== Tppp3, Tubulin polymerization-promoting protein family member 3 in Mus musculus ==

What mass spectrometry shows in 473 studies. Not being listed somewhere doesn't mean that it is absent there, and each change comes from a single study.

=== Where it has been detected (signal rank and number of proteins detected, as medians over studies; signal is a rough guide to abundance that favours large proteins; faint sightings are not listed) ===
peripheral nerve; #14 of 2900 (1 study)
sciatic nerve; #62 of 5500 (6 studies, 14 to 1100)
astrocytes; #120 of 6800 (2 studies, 60 to 170)
dorsal root ganglion; #160 of 7900 (3 studies, 60 to 270)
alveolar macrophages; #130 of 4000 (1 study)
spinal cord; #140 of 3300 (6 studies, 91 to 310)
NSC-34 cells; #210 of 6300 (1 study)
trachea; #97 of 1300 (1 study)
flexor digitorum brevis muscle; #120 of 1700 (1 study)
type II pneumocytes; #160 of 1600 (1 study)
muscle; #250 of 3500 (1 study)
lung; #300 of 5000 (22 studies, middle half 140 to 480)
paw skin; #370 of 6900 (2 studies, 280 to 460)
brainstem; #330 of 5000 (2 studies, 260 to 400)
alveolar type 2 cells; #290 of 3700 (1 study)
peritoneal macrophages; #410 of 6800 (1 study)
peritoneal exudate cells; #350 of 4700 (1 study)
muscle stem cells; #430 of 5900 (2 studies, 180 to 680)
soleus muscle; #340 of 3500 (8 studies, middle half 260 to 470)
right atrium; #440 of 5500 (2 studies, 270 to 600)
forepaw; #360 of 3500 (1 study)
thoracic aorta; #560 of 7900 (1 study)
bronchoalveolar lavage fluid; #210 of 1100 (3 studies, 85 to 350)
muscle-tendon junction; #390 of 3400 (1 study)
forebrain; #450 of 4700 (2 studies, 420 to 490)
hypothalamus; #420 of 3900 (9 studies, middle half 410 to 630)
peritoneal mast cells; #470 of 4700 (1 study)
distal colon; #540 of 6000 (1 study)
C2C12 myotubes; #440 of 3800 (3 studies, 250 to 1800)
lens fiber cells; #340 of 2300 (1 study)
left atrium; #520 of 5300 (2 studies, 390 to 660)
tibialis anterior muscle; #430 of 3000 (1 study)
large intestine; #690 of 7300 (1 study)
cecum; #530 of 4200 (1 study)
saliva; #430 of 2700 (1 study)
cortex; #540 of 4200 (3 studies, 500 to 870)
NCU10K cells; #500 of 3600 (1 study)
ear dermis; #370 of 2000 (1 study)
back skin dermis; #370 of 1900 (1 study)
brain endothelial cells; #610 of 4900 (4 studies, 420 to 940)
thalamus; #630 of 5200 (2 studies, 590 to 670)
ventral tegmental area; #500 of 3200 (1 study)
suprachiasmatic nucleus; #340 of 1500 (1 study)
aorta; #480 of 2800 (6 studies, 260 to 1100)
small mesenteric artery; #300 of 1100 (1 study)
diaphragm; #730 of 6100 (1 study)
intestine; #820 of 7600 (3 studies, 790 to 900)
proximal colon; #750 of 5900 (1 study)
extensor digitorum longus muscle; #570 of 3400 (2 studies, 320 to 810)
lens; #550 of 3100 (2 studies, 530 to 570)
synovial fluid; #440 of 2000 (1 study)
striatum; #690 of 4700 (11 studies, middle half 550 to 1100)
colon; #590 of 3300 (12 studies, middle half 480 to 920)
skeletal muscle; #590 of 3300 (15 studies, middle half 400 to 910)
ventral mesencephalon; #400 of 1500 (1 study)
midbrain; #760 of 5100 (1 study)
quadriceps muscle; #600 of 3100 (3 studies, 500 to 1300)
medial forebrain bundle; #420 of 1500 (1 study)
corpus callosum; #780 of 5100 (2 studies, 300 to 1300)
cortical astrocytes; #880 of 6500 (1 study)
visceral adipose tissue; #870 of 6300 (2 studies, 790 to 950)
middle cerebral artery; #360 of 1100 (1 study)
stomach; #990 of 7700 (3 studies, 920 to 1000)
cortico-hippocampal neurons; #720 of 3800 (1 study)
blood plasma; #450 of 1400 (3 studies, 330 to 750)
lung neutrophils; #740 of 3800 (1 study)
liver-recruited macrophages; #820 of 4600 (1 study)
Neuro-2a cells; #870 of 5200 (4 studies, 570 to 2200)
epididymal white adipose tissue; #870 of 4800 (5 studies, 390 to 1100)
gastrocnemius muscle; #740 of 3400 (5 studies, 670 to 1100)
periodontal ligament; #290 of 500 (1 study)
ileum; #820 of 3800 (2 studies, 360 to 1300)
cerebellum; #790 of 3500 (12 studies, middle half 420 to 1100)
subcutaneous adipose tissue; #1100 of 6200 (2 studies, 1000 to 1100)
rectus femoris muscle; #700 of 2700 (1 study)
cecal submucosal edema; #620 of 2100 (1 study)
colon tuft cells; #390 of 830 (1 study)
cortical cultures; #900 of 4200 (1 study)
tendon; #760 of 3000 (2 studies, 710 to 820)
Purkinje cells; #720 of 2600 (1 study)
frontal cortex; #930 of 4200 (3 studies, 380 to 1800)
lung endothelial cells; #430 of 900 (1 study)
colonic mucus; #560 of 1500 (1 study)
cortical GFP-negative cells; #900 of 3900 (2 studies, 690 to 1100)
lung tumor; #1000 of 5000 (2 studies, 520 to 1500)
spermatogonia; #1200 of 7300 (1 study)
dentate gyrus; #1000 of 4700 (1 study)
superior mesenteric artery; #730 of 2400 (1 study)
retina; #1000 of 4400 (13 studies, middle half 960 to 1500)
caudate putamen; #590 of 1500 (1 study)
primary myoblasts; #1100 of 5000 (2 studies, 370 to 1800)
cerebrospinal fluid; #590 of 1500 (4 studies, 300 to 670)
brain; #1000 of 4400 (45 studies, middle half 610 to 1400)
subcutaneous white adipose tissue; #1200 of 6100 (3 studies, 890 to 1500)
back skin; #980 of 3600 (1 study)
right ventricle; #1100 of 4800 (4 studies, 710 to 1800)
cerebral cortex; #1200 of 5600 (12 studies, middle half 870 to 1800)
cortical cultures (Mus musculus with Human alphaherpesvirus 1); #1100 of 4100 (1 study)
embryo head; #1500 of 7400 (1 study)
hippocampus; #1200 of 4300 (42 studies, middle half 800 to 1600)
small intestine; #1500 of 6900 (1 study)
neural retina; #1400 of 6200 (2 studies, 800 to 2000)
aortic root; #880 of 2400 (1 study)
left ventricle; #1200 of 4700 (6 studies, 900 to 2800)
prefrontal cortex; #1400 of 5600 (4 studies, 990 to 1700)
triceps brachii muscle; #830 of 2000 (1 study)
intestinal crypts; #1200 of 4100 (1 study)
motor cortex; #880 of 2100 (1 study)
gonadal adipose tissue; #1600 of 6400 (1 study)
cochlea; #710 of 1300 (1 study)
pancreas; #1700 of 7000 (3 studies, 1500 to 2500)
pancreatic ductal adenocarcinoma xenograft (Homo sapiens with Mus musculus); #1100 of 2800 (1 study)
circle of Willis; #1300 of 4000 (1 study)
inhibitory forebrain neurons; #1300 of 3800 (1 study)
brown adipose tissue; #1300 of 3800 (12 studies, middle half 930 to 1600)
tail tendon; #1000 of 2300 (1 study)
colon enterocytes; #810 of 1500 (1 study)
nucleus accumbens; #910 of 1900 (3 studies, 610 to 1800)
skin; #1100 of 2600 (4 studies, 370 to 1700)
cortical neurons; #1800 of 6900 (3 studies, 1300 to 2400)
spermatocytes; #1800 of 7000 (1 study)
prostate; #1200 of 3100 (2 studies, 1200 to 1300)
heart left ventricle; #1300 of 3500 (2 studies, 1100 to 1600)
colon (Mus musculus with Citrobacter rodentium); #1500 of 4700 (1 study)
C2C12 cells; #1700 of 6100 (2 studies, 790 to 2700)
gonadal white adipocytes; #2000 of 7600 (1 study)
heart; #1400 of 3900 (27 studies, middle half 1000 to 1600)
forebrain excitatory neurons; #1600 of 4700 (1 study)
hepatoma cells; #2300 of 8600 (1 study)
C2C12 myoblasts; #1000 of 1700 (1 study)
blood myeloid cells; #2000 of 6000 (1 study)
CGR8 cells; #2000 of 6000 (1 study)
neuroblastoma tumor; #2300 of 8200 (2 studies, 1400 to 3300)
muscle satellite cells; #1300 of 2700 (1 study)
adipose tissue; #2100 of 6500 (1 study)
submandibular gland; #1600 of 3900 (1 study)
dentate gyrus granule cell layer; #1700 of 3700 (1 study)
medial prefrontal cortex; #1300 of 2400 (1 study)
sublingual gland; #1700 of 3900 (1 study)
mammary xenograft tumor (Homo sapiens with Mus musculus); #2500 of 8100 (1 study)
cardiomyocytes; #2100 of 5800 (2 studies, 1700 to 2600)
jejunum; #2100 of 5400 (3 studies, 1800 to 2200)
colon epithelium (Mus musculus with Citrobacter rodentium); #2300 of 6300 (1 study)
olfactory bulb; #1800 of 3600 (3 studies, 820 to 1900)
ovary; #2500 of 6900 (2 studies, 2400 to 2600)
abscess interface (Mus musculus with Staphylococcus aureus); #1400 of 2200 (1 study)
glomerulus; #2400 of 6100 (3 studies, 2000 to 2800)
heart infarct border zone; #1700 of 2900 (1 study)
hippocampal neurons; #2700 of 7300 (2 studies, 2700 to 2800)
pancreatic islets; #2800 of 7200 (4 studies, 1300 to 3200)
mixed forebrain culture; #1900 of 3300 (1 study)
colon epithelial cells; #2700 of 6800 (3 studies, 1300 to 3100)
embryonic fibroblasts; #2500 of 5300 (4 studies, 1200 to 4100)
spinal cord macrophages; #3200 of 8400 (1 study)
neural stem cells; #2000 of 3400 (1 study)
microglia; #2800 of 6100 (8 studies, middle half 2200 to 3300)
reticulocytes; #1900 of 2700 (1 study)
hippocampal CA pyramidal cell layer; #2300 of 3800 (1 study)
embryonic stem cells; #2900 of 5600 (11 studies, middle half 2300 to 3700)
thymus; #3600 of 7900 (2 studies, 2600 to 4600)
cardiac outflow tract; #3200 of 6200 (1 study)
testis; #3700 of 7800 (4 studies, 2000 to 5000)
kidney glomerulus; #4100 of 8800 (1 study)
fibroblasts; #3100 of 4800 (1 study)
somites; #4000 of 7800 (1 study)
cultured microglia; #3800 of 7000 (1 study)
gastric epithelial cells; #3000 of 4400 (1 study)
primary neurons; #4400 of 9200 (1 study)
glomeruli; #4900 of 9700 (1 study)
hippocampal graft (Homo sapiens with Mus musculus); #4400 of 7600 (1 study)
kidney; #4400 of 7000 (4 studies, 3200 to 4800)
spleen; #5000 of 8200 (6 studies, 3300 to 6100)
liver; #4500 of 6800 (6 studies, 2900 to 5300)
CD8+ T cells; #4900 of 7700 (1 study)
anterior presomitic mesoderm; #5400 of 7800 (1 study)

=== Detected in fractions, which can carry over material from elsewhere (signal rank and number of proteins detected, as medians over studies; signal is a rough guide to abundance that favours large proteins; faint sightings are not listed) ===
sciatic nerve, myelin; #73 of 1000 (1 study)
brain and spinal cord, myelin; #160 of 4400 (1 study)
lung, soluble fraction; #140 of 1900 (1 study)
lung, nuclear extract; #270 of 7400 (1 study)
lung, insoluble fraction; #170 of 2000 (1 study)
cortical neuron neurites, neurites; #330 of 4500 (1 study)
brain, myelin; #210 of 1300 (2 studies, 80 to 340)
striatum, synaptosomes; #540 of 7800 (1 study)
inferior colliculus, synaptosome-enriched P2 fraction; #430 of 4700 (1 study)
spinal cord, insoluble fraction; #400 of 3800 (1 study)
C2C12 cells, cytoplasm; #590 of 6900 (1 study)
blood plasma, extracellular vesicles; #280 of 1500 (1 study)
skeletal muscle, soluble fraction; #430 of 3100 (1 study)
frontal cortex, synaptosomes; #540 of 3000 (1 study)
astrocytes, culture medium; #610 of 3400 (1 study)
lung, extracellular vesicles; #690 of 3600 (1 study)
brain, synaptic vesicles; #660 of 3100 (1 study)
cerebral cortex, synaptoneurosomes; #1100 of 8600 (1 study)
gastrocnemius muscle, soluble fraction; #810 of 4300 (1 study)
brain, mitochondria; #690 of 2400 (1 study)
brain microvessels, microvascular fragments; #1400 of 9100 (1 study)
brain, extracellular vesicles; #1000 of 3700 (1 study)
cortical neuron soma, soma; #1500 of 5800 (1 study)
hippocampus, synaptosomes; #1600 of 6600 (2 studies, 1100 to 2000)
gonadal white adipocytes, culture medium; #1600 of 6900 (1 study)
cerebral cortex, synaptosomes; #1800 of 8100 (1 study)
hippocampus, cytosol; #2100 of 7800 (1 study)
cerebral cortex, cytosol; #2200 of 8200 (1 study)
bone marrow, cytoplasm; #2200 of 7300 (1 study)

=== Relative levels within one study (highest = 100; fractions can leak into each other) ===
right atrium 100, left atrium 57, right ventricle 33, left ventricle 20
lung 100, skeletal muscle 39, heart 38, telencephalon 33, down to spleen 22
brain 100, liver 15, kidney 13
lung 100
skeletal muscle 100, muscle-tendon junction 85, tendon 39
microglia 100, cultured microglia 53
cerebellum 100, cerebral cortex 55, hippocampus 48
brain 100, kidney 11, liver 10
lung 100, large intestine 76, skeletal muscle 49, stomach 47, down to kidney 4
sciatic nerve 100, dorsal spinal cord 49, dorsal root ganglion 43, paw skin 14
cerebellum 100, septum 97, tectum 88, striatum 65, down to olfactory bulb 34

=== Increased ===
DSS colitis day 80 vs healthy, in decellularized extracellular matrix of colon from mice: 2.6-fold (n=5)
Atg16l1 knockout (tamoxifen) vs wild type (ethanol), in primary cortico-hippocampal neurons from Atg16l1flox:CAG-CreTmx mice cultured in vitro: 1.7-fold (n=3)
day 3 vs day 0 of reprogramming, wild-type, in mouse embryonic fibroblasts and early iPSC colonies during reprogramming with Yamanaka factors: 2.3-fold (n=3)
day 3 vs day 0 of reprogramming, CYLD-deficient, in mouse embryonic fibroblasts and early iPSC colonies during reprogramming with Yamanaka factors: quantified only in KO day 3 (n=3)
Yamanaka factor induction (i4F-NES) vs control, in cortex of E15.5 mouse embryos: 290-fold (n=4)
wild-type LSD1 rescue vs Lsd1 knockout, in mouse CCE embryonic stem cells: 1.5-fold (n=4)
Ctu1 knockout vs control, both with 50 nM rapamycin, in mouse EPP2 pancreatic cancer cells with doxycycline-induced Cas9: 3-fold (n=5)
Elp3 knockout vs control, both with 50 nM rapamycin, in mouse EPP2 pancreatic cancer cells with doxycycline-induced Cas9: 3-fold (n=5)
50 nM rapamycin (40 h) vs DMSO in Elp3 knockout cells, in mouse EPP2 pancreatic cancer cells with doxycycline-induced Cas9: 1.6-fold (n=5)
6-AN/Cys@ZIF-8 (24 h) vs untreated, in mouse Hepa1-6 hepatoma cells: 1.6-fold (n=4)
postnatal day 1 vs embryonic day 15.5, wild type, in whole lenses of postnatal day 1 C57BL/6J mice vs whole lenses of embryonic day 15.5 C57BL/6J mice: 1.4-fold (n=3)
postnatal day 30 vs postnatal day 1, wild type, in whole lenses of postnatal day 30 C57BL/6J mice vs whole lenses of postnatal day 1 C57BL/6J mice: 1.6-fold (n=3)
Adh5 knockout vs wild type, both bleomycin-treated, in lung of adult C57BL/6J mice: 1.3-fold (n=3)
tirapazamine-resistant subline (kept in 5 µM tirapazamine) vs parental line, in mouse MH22a hepatoma cells: 1.6-fold (n=3)
P0 vs E17, in neocortex lysate of CD-1 mice: 2.4-fold (n=3)
postnatal day 10 vs day 5, in oocytes isolated from mouse ovaries: 1.8-fold (n=6)
postnatal day 15 vs day 10, in oocytes isolated from mouse ovaries: 1.6-fold (n=6)
beta-cell Vps41 knockout vs floxed control, in pancreatic islets of female mice: 1.8-fold (n=3)
rd10 retinal degeneration vs wild type, in retinas of young adult C57BL/6J mice raised in the dark until P28 then in cyclic light: 1.5-fold (n=6)
14-week-old vs 4-week-old females, in sciatic nerve of C57BL/6J mice: 1.9-fold (n=3)
4 weeks vs 1 week of age, in spleen of C57BL/6J mice: 2.3-fold (n=10)
NHWD870 (4 mg/kg, 3 weeks) vs untreated, in testis of six-week-old male C57 mice: 1.4-fold (n=3)
proximal tubule megalin deletion vs Cre-negative control, before cardiac arrest and CPR, in 24 h urine collections from adult LRP2(fl/fl);apoE-Cre mice: 3.7-fold (n=2)

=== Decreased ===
high-fat diet vs normal chow diet, in aorta arch of adult male Ldlr-/- mice: 1.7-fold (n=5)
angiotensin II infusion vs saline, in aorta segments of adult male Apoe-/- mice: 2.4-fold (n=48)
angiotensin II infusion vs saline, in aorta segments of adult male Ldlr-/- mice: 3-fold (n=48)
high-fat diet vs regular chow diet, 6 months, in aorta of Ldlr-deficient mice: 1.8-fold (n=4)
smooth muscle Srf knockout vs Cre-negative control, in whole aorta of Srf-floxed mice treated with tamoxifen: 2-fold (n=6)
angiotensin II infusion vs no angiotensin II, in control mice, in whole aorta of Srf-floxed mice treated with tamoxifen: 2-fold (n=6)
LmnaG609G/G609G progeria (Mmp13+/+) vs wild type, in aortic arch of 10-week-old mice (formalin-fixed, paraffin-embedded): 2.2-fold (n=5)
methyl beta-cyclodextrin (24 h) vs vehicle, in membrane fraction of bone marrow cells from INR leukemic mice cultured ex vivo: 1.5-fold (n=3)
LPS (48 h) vs unchallenged, wild type mice, in bronchoalveolar lavage fluid of mice: 5.5-fold
LPS (48 h) vs unchallenged, mannose receptor knockout mice, in bronchoalveolar lavage fluid of mice: 8.8-fold
AICAR (0.5 mM, 6 h) vs untreated, in conditioned serum-free medium of differentiated C2C12 myotubes: 1.9-fold (n=5)
DSS colitis vs untreated, in FFPE colon tissue of mice: 2.1-fold (n=3)
wild-type C. rodentium-attached cells (6 dpi) vs uninfected, in EpCAM+ colonic epithelial cells sorted from distal colon of C57BL/6 mice: 10-fold (n=3)
CRM12 C. rodentium-attached cells (6 dpi) vs uninfected, in EpCAM+ colonic epithelial cells sorted from distal colon of C57BL/6 mice: 7-fold (n=3)
CYLD-deficient vs wild-type, day 3 of reprogramming, in mouse embryonic fibroblasts and early iPSC colonies during reprogramming with Yamanaka factors: 3.7-fold (n=3)
CYLD-deficient vs wild-type, day 4 of reprogramming, in mouse embryonic fibroblasts and early iPSC colonies during reprogramming with Yamanaka factors: 5.5-fold (n=3)
XO vs XX wild type, in female 1.8 XX mouse embryonic stem cells: 2.5-fold (n=6)
2i + LIF medium vs serum + LIF medium, in 46C mouse embryonic stem cells: 2.2-fold (n=2)
Lsd1 knockout vs wild type, in mouse CCE embryonic stem cells: 1.5-fold (n=4)
cardiac-specific Cox10 knockout vs wild type, in heart of young mice: 1.4-fold (n=5)
Stard7 intestinal epithelial knockout vs Stard7 floxed control, in Apc+/Min mice, in intestinal crypts from 100-day-old Apc+/Min mice: 1.7-fold (n=5)
wild-type Citrobacter rodentium infection vs uninfected, in intestinal epithelial cells isolated from the colon of mice: 3-fold (n=2)
bleomycin vs saline, in Vcan heterozygous mice, in lung tissue of mice: 3.9-fold (n=3)
bleomycin (21 days) vs PBS, in wild type, in lung of adult C57BL/6J mice: 2.2-fold (n=3)
R3327-5'A cell injection (lung metastases) vs PBS injection, in tumor interstitial fluid from lungs of adult mice: 1.6-fold (n=5)
24 h 2D culture of primary hepatocytes vs whole liver, in primary hepatocytes isolated from liver of adult male C57BL/6NTac mice and 2D-cultured vs liver of adult male C57BL/6NTac mice: quantified only in Liver (n=8)
imiquimod with vehicle gel vs vehicle gel only, in back skin of adult mice: 1.9-fold (n=6)
zygotene vs leptotene spermatocytes, in sorted male germ cells from mouse testis: 2.6-fold (n=3)
corneal abrasion (18 h) vs basal, in Pax6+/- mutant mice, in tears of adult male mice: 1.9-fold (n=5)

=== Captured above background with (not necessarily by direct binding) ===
TH-Cre;Rosa26-TurboID biotinylated-protein pull-down vs wild-type without TurboID, in streptavidin pull-downs from brainstem of adult mice: 4.8-fold (n=3)
BIN1 isoform 1-TurboID vs cytosolic TurboID proximity labeling, in streptavidin pull-downs of TurboID-biotinylated proteins from hippocampus-cortex of adult C57BL/6J mice expressing TurboID in neurons after 5 days of biotin in drinking water: 2.3-fold (n=9)
Advillin-Cre TurboID vs Cre-negative control, both given biotin water, in streptavidin pull-downs from plantar paw skin of adult mice fed biotin water: 4-fold (n=9)
neurofascin-155-TurboID proximity labelling vs no-TurboID control, in streptavidin pull-downs from sternocleidomastoid muscle of biotin-injected mice: quantified only in Nfasc-TurboID (n=2)

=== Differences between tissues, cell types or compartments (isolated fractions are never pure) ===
brain capillary fraction vs whole brain lysate, in Mus musculus: 2.2-fold lower (n=4)
isolated brain endothelial cells vs full brain tissue, in Mus musculus: 1.6-fold lower (n=4)
cerebellum vs hippocampus, males, in Mus musculus synaptic membranes: 5.3-fold higher (n=4)
cerebellum vs frontal cortex, in Mus musculus: 2.2-fold higher (n=8)
GFP-positive interneurons vs GFP-negative cells, both from sham mice, in Mus musculus: 3.4-fold lower (n=6)
GFP-positive interneurons vs GFP-negative cells, both sham, in Mus musculus: 4.3-fold lower (n=6)
cTECs vs mTECs, in Mus musculus: 1.5-fold lower (n=3)
dentate gyrus granule cells vs CA pyramidal cells, in Mus musculus: 2-fold higher (n=2)
cranial vs spinal motor neurons, both untreated at 0 h, in Mus musculus: 3.8-fold higher (n=2)
kidney vs brain, in Mus musculus: 7.6-fold lower (n=2)
kidney vs brain, in Mus musculus: 9.3-fold lower (n=2)
left atrium vs left ventricle, in heart tissue of mice: 2.9-fold higher (n=3)
liver vs brain, in Mus musculus: 6.6-fold lower (n=2)
liver vs brain, in Mus musculus: 10-fold lower (n=2)
lung vs kidney, in Mus musculus: quantified only in lung (n=3)
lung vs liver, ZT7, in Mus musculus nuclear extract: quantified only in Lung ZT7 (n=3)
lung vs liver, ZT10, in Mus musculus nuclear extract: 32-fold higher (n=3)
sorted mast cells vs total peritoneal exudate cells, in Mus musculus: 1.8-fold lower (n=6)
pDC vs cDC2, in Mus musculus: 2.2-fold lower (n=4)
outer nuclear layer vs photoreceptor segments, in control mice, in Mus musculus: 4.3-fold higher (n=6)
right atrium vs right ventricle, in heart tissue of mice: 3-fold higher (n=3)
somites vs anterior PSM at timepoint 1, in Mus musculus: 3-fold higher (n=4)
somites vs anterior PSM at timepoint 2, in Mus musculus: 2.3-fold higher (n=4)
tendon vs central muscle, in soleus muscle of mice, dissected into parts: 2.5-fold lower (n=4)
tendon vs muscle-tendon junction, in soleus muscle of mice, dissected into parts: 2.2-fold lower (n=4)

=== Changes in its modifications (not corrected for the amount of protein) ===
S134 phosphorylation (Q9CRB6): TrkC D240A;D242A knock-in vs wild type, in cortex of 4-6 week-old mice: 1.4-fold higher (n=4)
Y160 phosphotyrosine (Q9CRB6): Fgfr2 lacking exon 18 vs full-length Fgfr2, in mouse NMuMG mammary epithelial cells stably expressing the indicated construct: 3.9-fold lower (n=3)